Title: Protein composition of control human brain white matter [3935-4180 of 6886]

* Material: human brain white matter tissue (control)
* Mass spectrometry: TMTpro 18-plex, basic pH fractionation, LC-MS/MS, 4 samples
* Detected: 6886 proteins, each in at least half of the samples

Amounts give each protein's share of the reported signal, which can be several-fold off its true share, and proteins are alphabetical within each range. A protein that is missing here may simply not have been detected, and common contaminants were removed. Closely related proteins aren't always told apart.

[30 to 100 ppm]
Symbol	Protein
AATK	Serine/threonine-protein kinase LMTK1
ABCA3	ATP-binding cassette sub-family A member 3
ABCB6	ATP-binding cassette sub-family B member 6
ADI1	Acireductone dioxygenase
ADSL	Adenylosuccinate lyase
AKAP1	A-kinase anchor protein 1, mitochondrial
AMIGO1	Amphoterin-induced protein 1
ANKRD28	Serine/threonine-protein phosphatase 6 regulatory ankyrin repeat subunit A
ANKRD44	Serine/threonine-protein phosphatase 6 regulatory ankyrin repeat subunit B
AP1S1	AP complex subunit sigma
APBB1IP	Amyloid beta A4 precursor protein-binding family B member 1-interacting protein
APLP2	Amyloid beta precursor like protein 2
ARFIP2	Arfaptin-2
ARL5A	ADP-ribosylation factor-like protein 5A
ARMC6	Armadillo repeat-containing protein 6
ASH2L	Set1/Ash2 histone methyltransferase complex subunit ASH2
ASL	Argininosuccinate lyase
ATG101	Autophagy-related protein 101
B4DLN1	cDNA FLJ60124, highly similar to Mitochondrial dicarboxylate carrier
BAG2	BAG family molecular chaperone regulator 2
BORCS7-ASMT	BLOC-1-related complex subunit 7
BTF3L4	Transcription factor BTF3 homolog 4
BTN3A3	Butyrophilin subfamily 3 member A3
C12orf57	Protein C10
C2orf88	Small membrane A-kinase anchor protein
C3orf18	Uncharacterized protein C3orf18
CACHD1	VWFA and cache domain-containing protein 1
CACNG8	Voltage-dependent calcium channel gamma-8 subunit
CAPN7	Calpain-7
CAVIN2	Caveolae-associated protein 2
CCM2	Cerebral cavernous malformations 2 protein
CD55	Complement decay-accelerating factor
CD82	CD82 antigen
CDC23	Cell division cycle protein 23 homolog
CDC73	Parafibromin
CDH6	Cadherin-6
CELF4	CUGBP Elav-like family member 4
CEP41	Centrosomal protein of 41 kDa
CES1	Liver carboxylesterase 1
CETN2	Centrin-2
CGNL1	Cingulin-like protein 1
CHKB	Choline/ethanolamine kinase
CLMN	Calmin
CLPTM1	Putative lipid scramblase CLPTM1
CLPX	ATP-dependent clpX-like chaperone, mitochondrial
COG6	Conserved oligomeric Golgi complex subunit 6
COMTD1	Catechol O-methyltransferase domain-containing protein 1
COQ10B	Coenzyme Q-binding protein COQ10 homolog B, mitochondrial
COX19	Cytochrome c oxidase assembly protein COX19
CSMD1	CUB and sushi domain-containing protein 1
CTSZ	Cathepsin Z
CYBC1	Essential for reactive oxygen species protein
DDHD1	Phospholipase DDHD1
DHRS7B	Dehydrogenase/reductase SDR family member 7B
DHX29	ATP-dependent RNA helicase DHX29
DIS3	Exosome complex exonuclease RRP44
DNAJB14	DnaJ homolog subfamily B member 14
DUSP15	Dual specificity protein phosphatase 15
EIF6	Eukaryotic translation initiation factor 6
ENTPD2	Ectonucleoside triphosphate diphosphohydrolase 2
EPHX4	Epoxide hydrolase 4
ESAM	Endothelial cell-selective adhesion molecule
ETNPPL	Ethanolamine-phosphate phospho-lyase
F3	Tissue factor
FAM120B	Constitutive coactivator of peroxisome proliferator-activated receptor gamma
FAM219A	Protein FAM219A
FBXO44	F-box only protein 44
FBXW9	F-box/WD repeat-containing protein 9
FCHO1	F-BAR domain only protein 1
FGFR2	Fibroblast growth factor receptor 2
FYTTD1	UAP56-interacting factor
GIMAP4	GTPase IMAP family member 4
GPR37	Prosaposin receptor GPR37
GRIK3	Glutamate receptor ionotropic, kainate 3
GRM1	Metabotropic glutamate receptor 1
GTF2F1	General transcription factor IIF subunit 1
HAX1	HCLS1-associated protein X-1
HCLS1	Hematopoietic lineage cell-specific protein
HHIP	Hedgehog-interacting protein
HIGD1A	HIG1 domain family member 1A, mitochondrial
HLCS	Biotin--protein ligase
HMGB2	High mobility group protein B2
HTATSF1	17S U2 SnRNP complex component HTATSF1
ICA1L	Islet cell autoantigen 1-like protein
IFT27	Intraflagellar transport protein 27 homolog
IGKV2D-28	Immunoglobulin kappa variable 2D-28
INPP5D	Phosphatidylinositol 3,4,5-trisphosphate 5-phosphatase 1
IRS2	Insulin receptor substrate 2
KAZN	Kazrin
KCNB1	Potassium voltage-gated channel subfamily B member 1
KCNQ2	Potassium voltage-gated channel subfamily KQT member 2
KIAA1549L	UPF0606 protein KIAA1549L
KIF1B	Kinesin family member 1Bbeta isoform II
KIF22	Kinesin-like protein KIF22
LDB3	LIM domain-binding protein 3
LMAN2L	VIP36-like protein
LRP2	Low-density lipoprotein receptor-related protein 2
LSM1	U6 snRNA-associated Sm-like protein LSm1
LTF	Lactotransferrin
LUC7L	Putative RNA-binding protein Luc7-like 1
LUM	Lumican
LYST	Lysosomal-trafficking regulator
LZTS1	Leucine zipper putative tumor suppressor 1
MAN2A2	Alpha-mannosidase 2x
MAP1LC3A	Microtubule-associated protein 1 light chain 3 alpha
METAP1	Methionine aminopeptidase 1
METTL13	eEF1A lysine and N-terminal methyltransferase
METTL3	N(6)-adenosine-methyltransferase catalytic subunit METTL3
MIA2	Melanoma inhibitory activity protein 2
MMAB	Corrinoid adenosyltransferase MMAB
MON1A	Vacuolar fusion protein MON1 homolog A
MRPL39	Large ribosomal subunit protein mL39
MRPL4	Large ribosomal subunit protein uL4m
MRPL45	39S ribosomal protein L45, mitochondrial
MRRF	Ribosome-recycling factor, mitochondrial
MSH3	DNA mismatch repair protein Msh3
MT-CO1	Cytochrome c oxidase subunit 1
MT1E	Metallothionein-1E
MTRR	Methionine synthase reductase
NDUFA13	NADH dehydrogenase [ubiquinone] 1 alpha subcomplex subunit 13
NEU3	Sialidase-3
NF2	Merlin
NMRAL1	NmrA-like family domain-containing protein 1
NPTX2	Neuronal pentraxin-2
NSMF	NMDA receptor synaptonuclear signaling and neuronal migration factor
NUDCD1	NudC domain-containing protein 1
NUP62	Nuclear pore glycoprotein p62
NUP88	Nuclear pore complex protein Nup88
OGN	Mimecan
OSBP2	Oxysterol-binding protein 2
OSBPL3	Oxysterol-binding protein-related protein 3
OSBPL9	Oxysterol-binding protein-related protein 9
OTUD6B	Ubiquitinyl hydrolase 1
P2RY12	P2Y purinoceptor 12
PALLD	Palladin
PARG	Poly(ADP-ribose) glycohydrolase
PAXX	Protein PAXX
PCNT	Pericentrin
PCSK2	Neuroendocrine convertase 2
PDE4A	3',5'-cyclic-AMP phosphodiesterase 4A
PEX3	Peroxisomal biogenesis factor 3
PHAF1	Phagosome assembly factor 1
PIGK	GPI-anchor transamidase
PLSCR4	Phospholipid scramblase 4
PNN	Pinin
PPFIA1	Liprin-alpha-1
PPIP5K1	Inositol hexakisphosphate and diphosphoinositol-pentakisphosphate kinase
PRKCQ	Protein kinase C theta type
PSD2	PH and SEC7 domain-containing protein 2
PTPRN2	Receptor-type tyrosine-protein phosphatase N2
PTRH2	Aminoacyl-tRNA hydrolase
PURG	Purine-rich element-binding protein gamma
PYCR2	Pyrroline-5-carboxylate reductase 2
RAB32	Ras-related protein Rab-32
RABGAP1L	Rab GTPase-activating protein 1-like
RAD23A	UV excision repair protein RAD23 homolog A
RGS12	Regulator of G-protein signaling 12
RIMS4	Regulating synaptic membrane exocytosis protein 4
RPAP3	RNA polymerase II-associated protein 3
RPL37A	Large ribosomal subunit protein eL43
RPS28	Small ribosomal subunit protein eS28
RRM1	Ribonucleoside-diphosphate reductase large subunit
RRP12	RRP12-like protein
SAP30BP	SAP30-binding protein
SCRN2	Secernin-2
SEC61A1	Protein transport protein Sec61 subunit alpha isoform 1
SEC63	Translocation protein SEC63 homolog
SELENOO	Protein adenylyltransferase SelO, mitochondrial
SEMA4C	Semaphorin-4C
SERINC1	Serine incorporator 1
SH2B1	SH2B adapter protein 1
SHROOM2	Protein Shroom2
SLC12A4	Solute carrier family 12 member 4
SLC12A6	Solute carrier family 12 member 6
SLC24A2	Sodium/potassium/calcium exchanger 2
SLC43A2	Large neutral amino acids transporter small subunit 4
SLC4A3	Anion exchange protein 3
SLTM	SAFB-like transcription modulator
SMCR8	Guanine nucleotide exchange protein SMCR8
SNAP47	Synaptosomal-associated protein 47
SNRPE	Small nuclear ribonucleoprotein E
SORBS3	Vinexin
SPRED1	Sprouty-related, EVH1 domain-containing protein 1
STARD10	START domain-containing protein 10
STX16	Syntaxin-16
STX4	Syntaxin-4
TARS2	Threonine--tRNA ligase, mitochondrial
TCF25	Ribosome quality control complex subunit TCF25
TCOF1	Treacle protein
TDRKH	Tudor and KH domain-containing protein
TESC	Calcineurin B homologous protein 3
THEM4	Acyl-coenzyme A thioesterase THEM4
TIMM21	Mitochondrial import inner membrane translocase subunit Tim21
TLE1	Transducin-like enhancer protein 1
TMC6	Transmembrane channel-like protein 6
TMEM11	Transmembrane protein 11, mitochondrial
TMEM120A	Transmembrane protein 120A
TMEM63C	Osmosensitive cation channel TMEM63C
TOR1A	Torsin-1A
TP53RK	EKC/KEOPS complex subunit TP53RK
TRIM47	E3 ubiquitin-protein ligase TRIM47
TTC9	Tetratricopeptide repeat protein 9A
TUBB8	Tubulin beta-8 chain
U2AF1	Splicing factor U2AF 35 kDa subunit
UBQLN4	Ubiquilin-4
UBXN7	UBX domain-containing protein 7
UNC5A	Netrin receptor UNC5
UNC5B	Netrin receptor UNC5B
VPS25	Vacuolar protein-sorting-associated protein 25
VTI1B	Vesicle transport through interaction with t-SNAREs homolog 1B
XRN2	5'-3' exoribonuclease 2
ZNF365	Protein ZNF365

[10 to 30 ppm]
Gene	Name
ACOX3	Peroxisomal acyl-coenzyme A oxidase 3
ARHGEF4	Rho guanine nucleotide exchange factor 4
CCDC43	Coiled-coil domain-containing protein 43
CDH20	Cadherin-20
CISD3	CDGSH iron-sulfur domain-containing protein 3, mitochondrial
CROCC	Rootletin
EEFSEC	Selenocysteine-specific elongation factor
FER	Tyrosine-protein kinase Fer
FUT8	Alpha-(1,6)-fucosyltransferase
GABRD	Gamma-aminobutyric acid receptor subunit delta
GCC2	GRIP and coiled-coil domain-containing protein 2
GJB6	Gap junction beta-6 protein
IP6K1	Inositol hexakisphosphate kinase 1
KBTBD6	Kelch repeat and BTB domain-containing protein 6
LAMTOR5	Ragulator complex protein LAMTOR5
MCEE	Methylmalonyl-CoA epimerase, mitochondrial
MFSD10	Major facilitator superfamily domain-containing protein 10
MTA2	Metastasis-associated protein MTA2
NIPSNAP3B	Protein NipSnap homolog 3B
PLLP	Plasmolipin
POLR1A	DNA-directed RNA polymerase subunit
POTEI	POTE ankyrin domain family member I
PSD	PH and SEC7 domain-containing protein 1
QPRT	Nicotinate-nucleotide pyrophosphorylase [carboxylating]
REEP1	Receptor expression-enhancing protein 1
SCRG1	Scrapie-responsive protein 1
SEC62	Translocation protein SEC62
SPTLC2	Serine palmitoyltransferase 2
STRIP1	Striatin-interacting protein 1
SYPL1	Synaptophysin-like protein 1
TBL1XR1	F-box-like/WD repeat-containing protein TBL1XR1
THRAP3	Thyroid hormone receptor-associated protein 3
TRMT112	Multifunctional methyltransferase subunit TRM112-like protein
ZRANB2	Zinc finger Ran-binding domain-containing protein 2